**Psmd5 (26S proteasome non-ATPase regulatory subunit 5), Mus musculus [Q8BJY1] (entries 1 to 219 of 439)**

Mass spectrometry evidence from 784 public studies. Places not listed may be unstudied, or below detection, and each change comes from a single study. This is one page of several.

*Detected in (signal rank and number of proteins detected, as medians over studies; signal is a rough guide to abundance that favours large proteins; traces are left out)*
* late 2-cell embryo | #180 of 5200 (2 studies, 130 to 220)
* late 1-cell embryo | #190 of 5200 (2 studies, 140 to 230)
* MII oocytes | #190 of 3800 (4 studies, 130 to 270)
* morula | #160 of 2400 (4 studies, 140 to 870)
* 8-cell embryo | #150 of 1900 (4 studies, 120 to 160)
* 4-cell embryo | #150 of 1700 (4 studies, 120 to 180)
* germinal vesicle oocytes | #240 of 3800 (2 studies, 200 to 270)
* 1-cell embryo | #180 of 2000 (2 studies, 170 to 190)
* 2-cell embryo | #180 of 1800 (2 studies, 170 to 190)
* metaphase II oocytes | #180 of 1600 (1 study)
* full-grown oocytes | #250 of 3200 (2 studies, 210 to 290)
* nucleus pulposus | #290 of 4300 (1 study)
* mini-oocytes | #360 of 6000 (1 study)
* oocytes and preimplantation embryos | #260 of 2600 (1 study)
* midbrain | #410 of 5100 (1 study)
* spermatocytes | #500 of 7000 (1 study)
* activated CD4+ T cells | #410 of 4600 (2 studies, 410 to 420)
* embryo | #450 of 5400 (2 studies, 130 to 770)
* blastocyst | #400 of 4200 (5 studies, 280 to 1600)
* peripheral nerve | #350 of 2900 (1 study)
* granulosa cells | #370 of 3200 (1 study)
* TtT/GF cells | #290 of 2000 (1 study)
* spermatogonia | #540 of 5900 (2 studies, 510 to 580)
* bEnd.3 cells | #560 of 5300 (2 studies, 510 to 620)
* oocytes | #350 of 2000 (8 studies, middle half 260 to 470)
* hematopoietic stem cells | #580 of 5100 (2 studies, 320 to 830)
* MH22a cells | #640 of 6300 (1 study)
* distal colon | #640 of 6000 (1 study)
* C2C12 cells | #650 of 6100 (2 studies, 640 to 660)
* Pfa1 embryonic fibroblasts | #370 of 1900 (1 study)
* proximal colon | #650 of 5900 (1 study)
* Pfa1 cells | #540 of 4100 (1 study)
* gastruloids | #600 of 5000 (1 study)
* cortical astrocytes | #690 of 6500 (1 study)
* head | #670 of 5800 (1 study)
* activated B cells | #790 of 7800 (2 studies, 670 to 910)
* Ba/F3 cells | #630 of 4900 (3 studies, 570 to 850)
* spleen T cells | #520 of 3300 (1 study)
* activated splenocytes | #650 of 5000 (1 study)
* preosteoclasts | #690 of 5600 (1 study)
* naive CD4+ T cells | #560 of 3500 (4 studies, 330 to 810)
* CLU177 cells | #610 of 4100 (1 study)
* neural retina | #750 of 6200 (2 studies, 710 to 800)
* iKras PDAC cells | #690 of 5100 (1 study)
* LM3 cells | #740 of 5800 (1 study)
* CT26 cells | #450 of 2100 (1 study)
* neocortex | #700 of 5100 (1 study)
* preCFU-E bone marrow progenitors | #660 of 4400 (1 study)
* RAW264.7 cells | #730 of 5100 (4 studies, 330 to 1300)
* thymus | #910 of 7800 (3 studies, 790 to 1300)
* reticulocytes | #480 of 2000 (1 study)
* Th17 cells | #730 of 4600 (2 studies, 680 to 780)
* liver endothelial cells | #700 of 4100 (1 study)
* type II pneumocytes | #440 of 1600 (1 study)
* lung fibroblasts | #930 of 7100 (1 study)
* preMegE bone marrow progenitors | #730 of 4200 (1 study)
* glomeruli | #1100 of 9700 (1 study)
* reprogrammed hepatocytes | #700 of 3800 (1 study)
* marginal zone B cells | #790 of 4900 (1 study)
* mIMCD-3 cells | #810 of 5100 (2 studies, 670 to 940)
* splenic marginal zone B cells | #800 of 4900 (1 study)
* NCU10K cells | #680 of 3600 (1 study)
* LLC cells | #850 of 5500 (1 study)
* retinal progenitor cells | #790 of 4700 (1 study)
* embryonic fibroblasts | #810 of 5000 (25 studies, middle half 660 to 1300)
* spleen B cells | #880 of 5900 (2 studies, 790 to 980)
* embryo head | #1000 of 7400 (1 study)
* AML cells | #880 of 5600 (1 study)
* somites | #1000 of 7500 (1 study)
* anterior presomitic mesoderm | #1000 of 7500 (1 study)
* blood progenitor cells | #1100 of 8300 (1 study)
* cardiac endothelial cells | #550 of 2100 (1 study)
* posterior presomitic mesoderm | #1000 of 7400 (1 study)
* visceral adipose tissue | #950 of 6300 (2 studies, 910 to 1000)
* Hoxb8 progenitor cells | #840 of 4800 (1 study)
* embryonic cerebral cortex | #980 of 6200 (2 studies, 760 to 1200)
* bone marrow pro/pre-B cells | #810 of 4200 (1 study)
* BV-2 cells | #980 of 6000 (5 studies, 570 to 1300)
* subcutaneous adipose tissue | #1000 of 6200 (2 studies, 970 to 1000)
* calvarial osteoblasts | #880 of 4800 (1 study)
* lymph node T cells | #1100 of 7000 (1 study)
* spleen | #1000 of 6300 (12 studies, middle half 910 to 1200)
* cortical cultures | #850 of 4200 (1 study)
* pericytes | #930 of 5000 (1 study)
* B cells | #1000 of 6000 (3 studies, 640 to 1000)
* small cell lung cancer cells | #1000 of 5700 (1 study)
* BMA3.1A7 cells | #990 of 5500 (1 study)
* embryonic stem cells | #940 of 4900 (26 studies, middle half 700 to 1400)
* cytotoxic T cells | #1100 of 6600 (5 studies, 670 to 1300)
* kidney glomerulus | #1300 of 8800 (1 study)
* B16 cells | #1000 of 5600 (1 study)
* lung tumor | #960 of 5000 (2 studies, 860 to 1100)
* GT1-7 cells | #830 of 3700 (1 study)
* CD4+ T cells | #1100 of 6100 (9 studies, middle half 980 to 1100)
* cortical neurons (Mus musculus with West Nile virus) | #970 of 4800 (1 study)
* cardiac outflow tract | #1100 of 6200 (1 study)
* paw skin | #1200 of 6900 (2 studies)
* tail tendon | #680 of 2300 (1 study)
* ileum | #880 of 3800 (2 studies, 800 to 950)
* T cells | #1000 of 5100 (4 studies, 560 to 1200)
* cultured microglia | #1200 of 7000 (1 study)
* 3T3-L1 adipocytes | #780 of 3000 (1 study)
* CGR8 cells | #1100 of 6000 (1 study)
* skin fibroblasts | #1100 of 5400 (1 study)
* muscle satellite cells | #750 of 2700 (1 study)
* NIH-3T3 cells | #980 of 4600 (8 studies, middle half 760 to 1200)
* alveolar type 2 cells | #890 of 3700 (1 study)
* muscle stem cells | #1100 of 5900 (2 studies, 980 to 1200)
* CD8+ T cells | #1200 of 6500 (15 studies, middle half 990 to 1400)
* cortical cultures (Mus musculus with Human alphaherpesvirus 1) | #940 of 4100 (1 study)
* ovary | #1200 of 6900 (2 studies, 1100 to 1300)
* neural progenitor cells | #710 of 2400 (3 studies, 640 to 880)
* lung neutrophils | #930 of 4000 (2 studies, 860 to 1000)
* neuroblastoma tumor | #1300 of 8200 (2 studies, 1200 to 1500)
* tenocytes | #1200 of 6200 (1 study)
* spinal cord macrophages | #1400 of 8400 (1 study)
* MutuDC cells | #1200 of 6400 (1 study)
* bone marrow-derived macrophages (Mus musculus with Mycobacterium avium) | #690 of 2100 (1 study)
* forebrain excitatory neurons | #1000 of 4700 (1 study)
* fibroblasts | #1200 of 6400 (2 studies, 800 to 1600)
* MEF cells | #1100 of 5100 (1 study)
* large intestine | #1300 of 7300 (1 study)
* Hoxb8-derived neutrophils | #950 of 3900 (1 study)
* sperm | #990 of 4200 (3 studies, 880 to 1300)
* primary myoblasts | #1100 of 5000 (2 studies, 580 to 1600)
* cortical thymic epithelial cells | #830 of 2900 (1 study)
* round spermatids | #1200 of 6100 (2 studies)
* immortalized macrophages | #1100 of 4900 (1 study)
* lung adenocarcinoma cells | #1100 of 5500 (1 study)
* retina | #850 of 3100 (15 studies, middle half 720 to 1100)
* AML12 cells | #980 of 4100 (3 studies, 720 to 1000)
* IMG microglial cells | #1400 of 7700 (2 studies, 1300 to 1400)
* neural stem cells | #990 of 4000 (3 studies, 900 to 1300)
* blood myeloid cells | #1200 of 6000 (1 study)
* KPK cells | #940 of 3700 (1 study)
* spinal cord stem cell cultures | #1100 of 4900 (1 study)
* peritoneal macrophages | #1300 of 6800 (1 study)
* gonadal adipose tissue | #1300 of 6400 (1 study)
* hypothalamus | #990 of 3900 (9 studies, middle half 840 to 1100)
* pancreatic islets | #1200 of 5900 (5 studies, 970 to 1500)
* hippocampal neurons | #1400 of 7300 (2 studies, 940 to 1800)
* pulmonary artery smooth muscle cells | #760 of 2200 (1 study)
* jejunum | #1200 of 5400 (3 studies, 1000 to 2300)
* cortical neurons | #1200 of 5200 (8 studies, middle half 910 to 1800)
* MPC3 cells | #810 of 2500 (1 study)
* thoracic aorta | #1400 of 7900 (1 study)
* stomach | #1400 of 7700 (3 studies, 1300 to 1700)
* pancreatic cancer organoids | #1200 of 5100 (1 study)
* activated T cells | #770 of 2300 (1 study)
* sciatic nerve | #1200 of 5500 (6 studies, 410 to 1600)
* lymph node fibroblastic reticular cells | #850 of 2800 (1 study)
* adipose tissue | #1300 of 6500 (1 study)
* EpH4 cells | #690 of 1800 (1 study)
* Neuro-2a cells | #1200 of 5200 (4 studies, 890 to 2700)
* inhibitory forebrain neurons | #1000 of 3800 (1 study)
* bone marrow neutrophils | #1000 of 3700 (4 studies, 370 to 1600)
* corpus callosum | #1200 of 5100 (2 studies, 1100 to 1300)
* leukemia stem cells | #1300 of 6100 (2 studies, 1200 to 1400)
* dentate gyrus | #1000 of 3800 (2 studies, 730 to 1300)
* kidney medullary cells | #1100 of 4200 (1 study)
* pluripotent stem cells | #1400 of 7000 (1 study)
* primary neurons | #1600 of 9200 (1 study)
* thalamus | #1600 of 8800 (1 study)
* testis | #1200 of 5200 (9 studies, middle half 910 to 1400)
* lens fiber cells | #810 of 2300 (1 study)
* cochlea | #610 of 1300 (1 study)
* suprachiasmatic nucleus | #660 of 1500 (1 study)
* lens | #960 of 3100 (2 studies, 730 to 1200)
* pancreas | #1400 of 7000 (3 studies, 1400 to 1800)
* pancreatic cancer cells | #1500 of 7100 (1 study)
* spinal cord neural stem cells | #1300 of 5400 (1 study)
* medial prefrontal cortex | #860 of 2400 (1 study)
* kidney | #1300 of 5100 (26 studies, middle half 1000 to 1500)
* N9 microglia | #1400 of 6300 (1 study)
* T-cell blasts | #1100 of 4100 (1 study)
* bone marrow monocytes | #1100 of 4100 (1 study)
* orthotopic ovarian tumor | #540 of 930 (1 study)
* B16-F10 cells | #1500 of 7400 (1 study)
* bone marrow | #910 of 2600 (5 studies, 410 to 1200)
* astrocytes | #1500 of 6800 (2 studies, 600 to 2300)
* gonadal white adipocytes | #1600 of 7600 (1 study)
* prostate | #990 of 3100 (2 studies, 970 to 1000)
* lung | #1300 of 5400 (20 studies, middle half 1200 to 1500)
* NSC-34 cells | #1400 of 6300 (1 study)
* cortico-hippocampal neurons | #1100 of 3800 (1 study)
* gastric epithelial cells | #1200 of 4400 (1 study)
* microglia | #1400 of 5600 (10 studies, middle half 1100 to 1700)
* naive CD8+ T cells | #1200 of 4700 (2 studies, 1200 to 1300)
* monocytic MDSCs | #780 of 1900 (1 study)
* J774A.1 cells | #1400 of 5900 (1 study)
* lung tumor-derived cells | #770 of 1800 (1 study)
* natural killer cells | #1200 of 4600 (2 studies, 1100 to 1400)
* immortalized bone marrow-derived macrophages | #1300 of 5100 (3 studies, 890 to 2500)
* brain endothelial cells | #1200 of 4300 (5 studies, 440 to 2100)
* colon (Mus musculus with Citrobacter rodentium) | #1300 of 4700 (1 study)
* liver sinusoidal endothelial cells | #1500 of 6500 (1 study)
* podocytes | #1400 of 5500 (2 studies, 1300 to 1400)
* splenic red pulp macrophages | #1500 of 6400 (1 study)
* hematopoietic progenitor cells | #1500 of 6600 (1 study)
* brainstem | #1300 of 5000 (2 studies, 1100 to 1500)
* dentate gyrus granule cell layer | #1200 of 3700 (1 study)
* pre-B cells | #1000 of 3000 (2 studies, 970 to 1100)
* cerebellum | #1100 of 3600 (11 studies, middle half 790 to 1600)
* pancreatic epithelial cells | #1400 of 5400 (1 study)
* glomerular endothelial cells | #1200 of 4000 (1 study)
* C2C12 myotubes | #1200 of 3700 (4 studies, 960 to 1900)
* subcutaneous white adipose tissue | #1500 of 6100 (3 studies, 1200 to 1900)
* bone marrow-derived macrophages | #1200 of 3600 (13 studies, middle half 930 to 1400)
* prefrontal cortex | #1500 of 5600 (4 studies, 1100 to 1900)
* hippocampus | #1300 of 4300 (42 studies, middle half 1100 to 1600)
* Hepa 1-6 cells | #1500 of 6100 (2 studies, 1300 to 1800)
* epididymal white adipose tissue | #1500 of 6200 (3 studies, 1400 to 1700)
* C2C12 myoblasts | #810 of 1700 (1 study)
* bone marrow inflammatory monocytes | #1600 of 6700 (1 study)
* striatum | #1400 of 5100 (9 studies, middle half 1100 to 1800)
* ventral tegmental area | #1100 of 3200 (1 study)
* forepaw | #1200 of 3500 (1 study)
* rod photoreceptors | #660 of 1100 (1 study)
* hepatocytes | #1300 of 3900 (5 studies, 640 to 4500)